# pdxB (Erythronate-4-phosphate dehydrogenase) in Proteus mirabilis

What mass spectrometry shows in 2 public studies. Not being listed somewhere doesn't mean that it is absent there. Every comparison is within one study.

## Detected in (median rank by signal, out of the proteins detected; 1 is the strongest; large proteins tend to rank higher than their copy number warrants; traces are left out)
  cultured cells; no. 610 of 1700 (1 study)
  biofilm (Proteus mirabilis with Escherichia coli); no. 1400 of 5300 (1 study)
  biofilm (Proteus mirabilis with Enterococcus faecalis); no. 1400 of 5000 (1 study)
  biofilm (Proteus mirabilis with Escherichia coli with Enterococcus faecalis); no. 1600 of 5700 (1 study)